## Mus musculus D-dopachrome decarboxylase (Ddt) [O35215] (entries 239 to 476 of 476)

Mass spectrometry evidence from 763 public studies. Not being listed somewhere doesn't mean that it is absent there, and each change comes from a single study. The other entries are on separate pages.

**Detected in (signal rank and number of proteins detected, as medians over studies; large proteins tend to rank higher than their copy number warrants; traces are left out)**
* MPC3 cells  #1300 of 2500 (1 study)
* peritoneal mast cells  #1700 of 4700 (1 study)
* Pfa1 cells  #1600 of 4100 (1 study)
* NIH-3T3 cells  #1800 of 4900 (5 studies, 1100 to 3000)
* colon enterocytes  #990 of 1500 (1 study)
* small intestine epithelium  #1700 of 4200 (2 studies, 1000 to 2300)
* small cell lung cancer cells  #2000 of 5700 (1 study)
* somites  #2300 of 7500 (1 study)
* forepaw  #1600 of 3500 (1 study)
* hippocampal neurons  #2300 of 7300 (2 studies, 1600 to 3000)
* induced regulatory T cells  #1700 of 3800 (1 study)
* bone marrow-derived dendritic cells (Mus musculus with Murine coronavirus)  #1400 of 2600 (1 study)
* bone marrow monocytes  #1800 of 4100 (1 study)
* type II pneumocytes  #1100 of 1600 (1 study)
* Hoxb8 progenitor cells  #1900 of 4800 (1 study)
* EpH4 cells  #1200 of 1800 (1 study)
* medial prefrontal cortex  #1400 of 2400 (1 study)
* RAW264.7 cells (Mus musculus with Streptococcus suis)  #1500 of 2800 (1 study)
* preMegE bone marrow progenitors  #1800 of 4200 (1 study)
* ear dermis  #1300 of 2000 (1 study)
* posterior presomitic mesoderm  #2400 of 7400 (1 study)
* granulosa cells  #1600 of 3200 (1 study)
* forebrain  #2000 of 4700 (2 studies, 310 to 3600)
* anterior presomitic mesoderm  #2500 of 7500 (1 study)
* naive CD8+ T cells  #2000 of 4700 (2 studies, 1500 to 2400)
* reticulocytes  #1300 of 2000 (1 study)
* abscess interface (Mus musculus with Staphylococcus aureus)  #1400 of 2200 (1 study)
* hematopoietic stem cells  #2100 of 5100 (2 studies, 680 to 3500)
* peritoneal exudate cells  #2100 of 4700 (1 study)
* primary myoblasts  #2200 of 5000 (2 studies, 1600 to 2800)
* podocytes  #2300 of 5500 (2 studies, 1700 to 2900)
* hippocampal CA pyramidal cell layer  #1900 of 3800 (1 study)
* cortical neurons  #2400 of 5200 (8 studies, middle half 1100 to 2700)
* dentate gyrus granule cell layer  #2000 of 3700 (1 study)
* neuroblastoma tumor  #3000 of 8200 (2 studies, 1600 to 4400)
* lung neutrophils  #2200 of 4200 (1 study)
* bone marrow neutrophils  #2200 of 4200 (1 study)
* macrophages  #2500 of 5500 (2 studies, 2000 to 2900)
* distal colon  #2600 of 6000 (1 study)
* Hoxb8-derived neutrophils  #2100 of 3900 (1 study)
* B cells  #2800 of 6800 (2 studies, 630 to 5000)
* mIMCD-3 cells  #2500 of 5100 (2 studies, 1600 to 3400)
* cortical GFP-negative cells  #2000 of 3200 (1 study)
* lung fibroblasts  #3000 of 7100 (1 study)
* proximal colon  #2800 of 5900 (1 study)
* fetal liver HSPCs  #2200 of 3800 (1 study)
* kidney glomerulus  #3500 of 8800 (1 study)
* fibroblasts  #3400 of 7900 (1 study)
* blood basophils  #2300 of 3700 (1 study)
* ileum  #3000 of 6100 (1 study)
* cultured hippocampal neurons  #2600 of 4400 (1 study)
* cardiac outflow tract  #3100 of 6200 (1 study)
* glomerular endothelial cells  #2500 of 4000 (1 study)
* NCU10K cells  #2500 of 3600 (1 study)
* colon (Mus musculus with Citrobacter rodentium)  #2900 of 4700 (1 study)
* colon epithelial cells  #3300 of 5800 (2 studies, 3100 to 3400)
* ML-1 cells  #3700 of 7100 (1 study)
* immortalized macrophages  #3200 of 4900 (1 study)
* MH22a cells  #3700 of 6300 (1 study)
* cortical astrocytes  #3800 of 6500 (1 study)
* embryo head  #4200 of 7400 (1 study)
* N9 microglia  #3900 of 6300 (1 study)
* liver sinusoidal endothelial cells  #4000 of 6500 (1 study)
* skin fibroblasts  #3600 of 5400 (1 study)
* NSC-34 cells  #4000 of 6300 (1 study)
* LLC cells  #3700 of 5500 (1 study)
* blood myeloid cells  #4100 of 6000 (1 study)
* colon epithelium (Mus musculus with Citrobacter rodentium)  #4300 of 6300 (1 study)
* blood progenitor cells  #5200 of 8300 (1 study)

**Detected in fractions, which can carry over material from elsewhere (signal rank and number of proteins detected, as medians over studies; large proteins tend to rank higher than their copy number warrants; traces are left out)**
* liver, cytoplasm  #68 of 6600 (1 study)
* liver, membranes  #55 of 3500 (1 study)
* hepatocytes, culture medium  #76 of 1400 (1 study)
* gonadal white adipocytes, culture medium  #310 of 6900 (1 study)
* MIN6 cells, culture medium  #140 of 1100 (1 study)
* mesothelial cells, cytosol  #310 of 4200 (1 study)
* bone marrow, cytoplasm  #430 of 7300 (1 study)
* cancer-associated fibroblasts, culture medium  #300 of 3400 (1 study)
* embryonic fibroblasts, culture medium  #260 of 2200 (2 studies, 39 to 490)
* hippocampus, cytosol  #540 of 7800 (1 study)
* cerebral cortex, cytosol  #570 of 8200 (1 study)
* retina outer nuclear layer, outer nuclear layer  #370 of 3200 (1 study)
* retina photoreceptor segments, photoreceptor segments  #370 of 3000 (1 study)
* bone marrow neutrophils, neutrophil extracellular traps  #510 of 4600 (1 study)
* brain, synaptoneurosomes  #500 of 4300 (1 study)
* cerebellar neurons, axons  #290 of 1100 (1 study)
* liver, post-nuclear supernatant  #540 of 3800 (1 study)
* testis, 80S ribosomes  #340 of 1400 (1 study)
* bone marrow-derived macrophages, culture medium  #330 of 1200 (1 study)
* brain, membranes  #480 of 2400 (2 studies, 140 to 830)
* primary hepatocytes, culture medium  #560 of 2900 (1 study)
* inferior colliculus, synaptosome-enriched P2 fraction  #730 of 4700 (1 study)
* striatum, synaptic membranes  #530 of 2400 (1 study)
* embryonic stem cells, nucleus  #710 of 4200 (1 study)
* hippocampus, soluble fraction  #430 of 1500 (1 study)
* bone marrow neutrophils, neutrophil extracellular traps (Mus musculus with SFTS virus)  #730 of 4200 (1 study)
* embryonic stem cells, cytosol  #650 of 3300 (1 study)
* cortical cultures, culture medium (Mus musculus with Human alphaherpesvirus 1)  #600 of 2600 (1 study)
* cortical cultures, culture medium  #600 of 2500 (1 study)
* brain, mitochondria  #640 of 2700 (2 studies, 600 to 680)
* frontal cortex, synaptosomes  #700 of 3000 (1 study)
* brain, extracellular vesicles  #600 of 2100 (1 study)
* heart, membranes  #950 of 4900 (1 study)
* cortical neuron soma, soma  #1000 of 5800 (1 study)
* cerebral cortex, synaptosomes  #1200 of 8100 (1 study)
* C2C12 cells, cytoplasm  #1200 of 6900 (1 study)
* hippocampus, synaptosomes  #1200 of 6600 (2 studies, 850 to 1500)
* brain endothelial cells, extracellular vesicles  #1000 of 4900 (1 study)
* astrocytes, culture medium  #910 of 3400 (1 study)
* cortical neuron neurites, neurites  #1100 of 4500 (1 study)
* striatum, synaptosomes  #1400 of 7800 (1 study)
* retina, membranes  #1100 of 4200 (1 study)
* liver, nuclear extract  #1400 of 6500 (1 study)
* bone marrow, membranes  #1700 of 8500 (1 study)
* small intestinal epithelial cells, cytosol  #1300 of 4900 (1 study)
* brain microvessels, microvascular fragments  #1900 of 9100 (1 study)
* cerebral cortex, synaptoneurosomes  #1900 of 8600 (1 study)

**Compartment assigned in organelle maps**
* cytoplasm  liver

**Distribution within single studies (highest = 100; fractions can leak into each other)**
* podocytes 100, glomerular endothelial cells 52, mesangial cells 33
* liver 100, skeletal muscle 54, kidney 39, heart 36, down to spleen 17
* liver 100, kidney 28, brain 13
* kidney 100, spleen 48, thymus 38, lung 9
* 4-cell embryo 100, late 2-cell embryo 87, 8-cell embryo 79, MII oocytes 78, down to blastocyst 35
* microglia 100, BV-2 cells 28, cultured microglia 28
* cerebellum 100, hippocampus 47, cerebral cortex 43
* liver 100, kidney 28, brain 16
* liver 100, kidney 64, heart 59, gonadal adipose tissue 56, down to bone marrow 2
* dorsal spinal cord 100, sciatic nerve 95, dorsal root ganglion 35, paw skin 25
* fractions of 4T1 cells: motile vesicles 100, 2800 g pellet 37, small extracellular vesicles 34, large extracellular vesicles 16

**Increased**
* low-quality vs standard-quality feeder layer, medium at 6 h [conditioned medium of lethally irradiated mouse 3T3-J2 fibroblast feeder cells]: 1.9x (n=3)
* trametinib plus nintedanib (3 days) vs untreated [secreted proteins in concentrated culture supernatant of mouse 9091 pancreatic cancer cells]: 2.7x (n=3)
* trametinib plus nintedanib (7 days) vs untreated [secreted proteins in concentrated culture supernatant of mouse 9091 pancreatic cancer cells]: 3.3x (n=3)
* TLR9 ligand added vs none, in wild-type B cells stimulated with anti-IgM and anti-CD40 [splenic CD23+ B cells from mice, purified and stimulated in vitro]: 2.9x (n=4)
* TLR9 ligand added vs none, in Rock1 knockout B cells stimulated with anti-IgM and anti-CD40 [splenic CD23+ B cells from mice, purified and stimulated in vitro]: 2.6x (n=4)
* 4 weeks vs 1 week of age [brain of C57BL/6J mice]: 2.2x (n=9)
* 12 weeks high-fat diet vs chow diet, in wild type [brown adipose tissue of mice]: 1.9x (n=4)
* FOXK1 overexpression vs empty vector, both activated with CD3/CD28 for 24 h [primary CD4+ T cells from mice transduced with a Foxk1 vector vs primary CD4+ T cells from mice transduced with an empty vector]: 1.6x (n=4)
* Beng50 vs untreated, wild-type cells [cultured mouse cells with wild-type ZNG1]: 1.8x (n=4)
* LPS (24 h) vs untreated, in wild type cells [immortalized adult-derived mouse microglial (IMG) cells]: 2.4x (n=3)
* Pam3CSK4 (100 ng/mL, 6 h) vs untreated [immortalized bone-marrow-derived macrophages from mice]: 1.7x (n=3)
* Pam3CSK4 priming then transfected Kdo2-lipid A vs untreated [immortalized bone-marrow-derived macrophages from mice]: 2.6x (n=3)
* high-fat diet-induced obesity vs chow-fed control [inguinal white adipose tissue of adult male C57BL/6J mice]: 1.6x (n=5)
* 4 weeks vs 1 week of age [kidney of C57BL/6J mice]: 3.9x (n=10)
* NPLC0393 vs no NPLC0393, both with CCl4 [liver of male C57BL/6 mice]: 1.4x (n=3)
* 4 weeks vs 1 week of age [liver of C57BL/6J mice]: 1.8x (n=10)
* HCC recurrence vs no recurrence [distant normal liver tissue of mice with hepatocellular carcinoma]: 1.6x (n=7)
* 450 mOsm/l medium vs 350 mOsm/l control, both at 37 °C [quiescent primary lung fibroblasts from mice, grown to confluence in culture]: 1.4x (n=2)
* Neisseria OMVs (50 µg/mL, 24 h) vs PBS [mouse macrophages in culture]: 1.9x (n=3)
* IgE and IL-33 vs untreated [cultured primary mouse mast cells]: 1.6x (n=4)
* IL-4 and IL-33 vs untreated [cultured primary mouse mast cells]: 2.1x (n=4)
* IgE, IL-4 and IL-33 vs untreated [cultured primary mouse mast cells]: 2.5x (n=4)
* lean-mouse adipocyte EVs (SEC) vs vehicle [SILAC heavy-labelled mouse MIN6 insulinoma cells]: 1.8x (n=4)
* lean-mouse adipocyte EVs (ultracentrifugation) vs vehicle [SILAC heavy-labelled mouse MIN6 insulinoma cells]: 2x (n=4)
* obese-mouse adipocyte EVs (ultracentrifugation) vs vehicle [SILAC heavy-labelled mouse MIN6 insulinoma cells]: 1.8x (n=4)
* 4F mini-oocytes (day 21) vs in vivo fully grown oocytes [oocyte-like cells (mini-oocytes) induced in culture from mouse embryonic stem cells vs fully grown oocytes collected from ovaries of mice]: 1.5x (n=3)
* CpG vs mock [MutuDC dendritic cell line from mouse]: 5.7x (n=3)
* valinomycin with oleic acid vs valinomycin alone [mouse NIH-3T3 fibroblasts]: quantified only in Valinomycin + oleic acid (n=3)
* beta-cell Vps41 knockout vs floxed control [pancreatic islets of female mice]: 1.9x (n=3)
* Tekt5 knockout vs wild type [epididymal spermatozoa of adult C57BL/6J mice]: 2x (n=3)
* early pachytene vs zygotene spermatocytes [sorted male germ cells from mouse testis]: 1.7x (n=3)
* 4 weeks vs 1 week of age [spleen of C57BL/6J mice]: 2.4x (n=10)
* cold (5 °C) vs thermoneutral (30 °C), 3 weeks [subcutaneous white adipose tissue of male C57BL/6J mice]: 2x (n=5)
* exercise training vs sedentary [triceps muscle of mice]: 2x (n=5)

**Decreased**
* Lactobacillus reuteri lysate vs untreated, day 8 of differentiation [3T3-L1 adipocytes differentiated in culture]: 1.7x (n=4)
* blastocyst vs full-grown oocyte [blastocysts from C57BL/6J female x PWK/PhJ male mice, cultured in vitro from 8-cell embryos vs full-grown oocytes of C57BL/6J female mice]: 1.7x (n=2)
* neonatal vs normal-hearing adult [cochleae of male BALB/c mice vs cochleae of adult male BALB/c mice]: 1.7x (n=3)
* wild-type C. rodentium-attached cells (6 dpi) vs uninfected [EpCAM+ colonic epithelial cells sorted from distal colon of C57BL/6 mice]: 3.7x (n=3)
* CRM12 C. rodentium-attached cells (6 dpi) vs uninfected [EpCAM+ colonic epithelial cells sorted from distal colon of C57BL/6 mice]: 3.4x (n=3)
* C. rodentium-attached vs non-attached cells, CRM12 infection at 6 dpi [EpCAM+ colonic epithelial cells sorted from distal colon of C57BL/6 mice]: 2.1x (n=3)
* lysolecithin lesion at 14 dpi vs no injection [corpus callosum of mice]: 1.7x (n=5)
* CYLD-deficient vs wild-type, day 3 of reprogramming [mouse embryonic fibroblasts and early iPSC colonies during reprogramming with Yamanaka factors]: 2.4x (n=3)
* CYLD-deficient vs wild-type, day 4 of reprogramming [mouse embryonic fibroblasts and early iPSC colonies during reprogramming with Yamanaka factors]: 3.7x (n=3)
* 72 h of epiblast-like cell induction vs untreated [mouse embryonic stem cells (E14TG2a) differentiated towards epiblast-like cells]: 1.5x (n=4)
* epiblast-like stem cells (72 h) vs 2iL ground state [mouse E14Tg2a embryonic stem cells]: 1.7x (n=3)
* 2iL to serum/LIF for 3 days vs 2iL [mouse E14Tg2a embryonic stem cells]: 1.6x (n=3)
* 8 weeks high-fat diet vs 8 weeks regular chow [epididymal visceral white adipose tissue of mice]: 2x (n=5)
* 4 weeks high-fat diet then 4 weeks chow vs 8 weeks regular chow [epididymal visceral white adipose tissue of mice]: 3x (n=5)
* 120 h vs 0 h [mouse embryonic stem cell-derived gastruloids]: 1.5x (n=3)
* Bud23 knockout (Mck-Cre) vs Cre-negative littermate control [hearts of 26-day-old Bud23 fl/fl mice]: 1.5x (n=3)
* heterozygous Chchd10 mutant knock-in vs wild type [heart tissue of mice]: 1.3x (n=4)
* cardiac-specific Cox10 knockout vs wild type [heart of young mice]: 1.4x (n=5)
* AAV wild-type Rbm20 vs PBS, in wild-type mice [hearts of mice]: 1.3x (n=4)
* Rbm20-R636Q homozygous (DCM) vs wild type, both given PBS [hearts of mice]: 2.1x (n=4)
* Rbm20 R636Q knock-in vs wild type [NP-40 soluble fraction of left ventricles of 14-17 week old mice]: 1.4x (n=6)
* Kdm5b knockout pool vs wild type, both with LPS for 24 h [immortalized adult-derived mouse microglial (IMG) cells]: 2.2x (n=3)
* wild-type Citrobacter rodentium infection vs uninfected [intestinal epithelial cells isolated from the colon of mice]: 1.7x (n=2)
* AEP knockout vs wild type [kidney lysosomal fractions of mice]: 1.6x (n=3)
* unilateral ureteral obstruction vs sham operation [kidney of adult mice]: 2.8x (n=5)
* DEN-induced tumor vs nontumor tissue of DEN-treated mice [mitochondria isolated from liver of adult C3H/HeJ mice]: 1.5x (n=9)
* Apc/Smad4 intestinal cancer cachexia vs wild-type littermates, females [liver of C57BL/6N-background mice]: 1.5x (n=2)
* Apc/Smad4 intestinal cancer cachexia vs wild-type littermates, males [liver of C57BL/6N-background mice]: 1.7x (n=2)
* SEKI melanoma xenograft cachexia vs tumour-free controls, females [liver of BALB/c nude mice]: 1.5x (n=2)
* SEKI melanoma xenograft cachexia vs tumour-free controls, males [liver of BALB/c nude mice]: 1.4x (n=2)
* CCl4 vs olive oil control [liver of male C57BL/6 mice]: 1.6x (n=3)
* MYC-driven hepatocellular carcinoma (MYC on) vs normal liver (MYC off) [liver of LAP-tTA/tetO-MYC mice]: 7x (n=9)
* HPRT1 DsiRNA lipid nanoparticles vs no lipid nanoparticles, LDLR knockout [liver of mice]: 1.7x (n=3)
* hepatocyte-specific Atg7 knockout vs control [cytoplasmic fraction of livers from 3-month-old C57BL/6 mice]: 1.6x
* fast food-mimicking diet vs low-fat diet, both at 22 °C for 24 weeks [liver of adult male mice]: 1.6x (n=6)
* bleomycin vs saline, in Vcan heterozygous mice [lung tissue of mice]: 1.6x (n=3)
* cycloheximide vs control [mouse NIH/3T3 fibroblasts]: 1.7x (n=4)
* Mfn2 knockout vs control, at 8 weeks [YFP-high sorted Purkinje neurons of mice]: 1.7x (n=3)
* heat stress vs control [mouse RAW264.7 macrophage cells]: 1.8x (n=3)
* Pkp2 conditional knockout vs control [right ventricle of mice]: 1.7x (n=5)
* high-fat diet, L-NAME and chronic hypoxia vs standard chow diet [right ventricle of adult mice]: 1.7x (n=4)
* skin incision vs sham [skin of mice]: 1.8x (n=3)
* glutamatergic neuron-specific Fbxo7 knockout vs wild type [synaptic membrane fraction from striatum of mice]: 1.6x (n=3)
* Mov10l1 conditional knockout vs littermate control [testes of adult mice]: 1.7x (n=5)
* NHWD870 (4 mg/kg, 3 weeks) vs untreated [testis of six-week-old male C57 mice]: 1.8x (n=3)
* high-fat diet vs control diet [visceral white adipose tissue of adult male C57BL/6 mice]: 1.8x (n=6)

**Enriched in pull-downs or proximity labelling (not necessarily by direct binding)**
* PSD95 turboID vs no turboID [streptavidin pull-downs of biotinylated proteins from mouse cortical neurons]: quantified only in PSD95 turboID (n=2)
* TMEM192-3xHA anti-HA LysoIP vs untagged background, cells without human APOE [anti-HA lysosome immunoprecipitates from mouse Neuro-2a neuroblastoma cells]: 17x (n=3)
* TMEM192-3xHA anti-HA LysoIP vs untagged background, cells expressing human APOE4 [anti-HA lysosome immunoprecipitates from mouse Neuro-2a neuroblastoma cells]: 7.8x (n=3)

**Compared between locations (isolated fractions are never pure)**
* MoVes vs small EVs [extracellular vesicles from mouse 4T1 breast cancer cells]: 3.1x higher (n=3)
* MoVes vs large EVs [extracellular vesicles from mouse 4T1 breast cancer cells]: 5.6x higher (n=3)
* brain capillary fraction vs whole brain lysate [Mus musculus]: 3.1x lower (n=4)
* cerebellum vs hippocampus, males [Mus musculus synaptic membranes]: 6.4x higher (n=4)
* cTECs vs mTECs [Mus musculus]: 1.5x higher (n=3)
* dorsal spinal cord vs dorsal root ganglia [Mus musculus]: 2.7x higher (n=6)
* BFP-positive vs reporter-negative cells [FACS-sorted cells from mouse embryonic stem cell-derived gastruloids]: 2.2x higher (n=3)
* heart vs skeletal muscle [Mus musculus]: 1.4x lower (n=4)
* kidney vs brain [Mus musculus]: 1.7x higher (n=2)
* kidney vs liver, ZT4 [Mus musculus nuclear extract]: 3x lower (n=3)
* kidney vs liver, ZT10 [Mus musculus nuclear extract]: 2.5x lower (n=3)
* liver vs kidney [Mus musculus]: 2.5x higher (n=4)
* liver vs brain [Mus musculus]: 7.6x higher (n=2)
* pericentric heterochromatin vs whole nuclei, liver [Mus musculus liver]: quantified only in liver nuclei (n=3)
* liver vs brain [Mus musculus]: 6.4x higher (n=2)
* lung vs kidney [Mus musculus]: 13x lower (n=3)
* lung vs liver [Mus musculus membranes]: 110x lower (n=3)
* lung vs liver, ZT7 [Mus musculus nuclear extract]: 1.8x lower (n=3)
* lung vs liver, ZT10 [Mus musculus nuclear extract]: 5.3x lower (n=3)
* sorted mast cells vs total peritoneal exudate cells [Mus musculus]: 1.7x higher (n=6)
* pDC vs cDC1 [Mus musculus]: 1.7x higher (n=4)
* pDC vs cDC2 [Mus musculus]: 1.6x higher (n=4)
* podocytes vs endothelial cells [Mus musculus]: 1.9x higher (n=5)
* TIS vs parental cell lysate [Mus musculus T-cell blasts]: 4x lower (n=3)
* tendon vs central muscle [soleus muscle of mice, dissected into parts]: 2.8x lower (n=4)
* tendon vs muscle-tendon junction [soleus muscle of mice, dissected into parts]: 3.5x lower (n=4)

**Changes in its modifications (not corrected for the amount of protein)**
* S90 phosphorylation (O35215): long-acting glucagon analogue vs vehicle, chow diet [liver of mice]: 1.8x lower (n=4)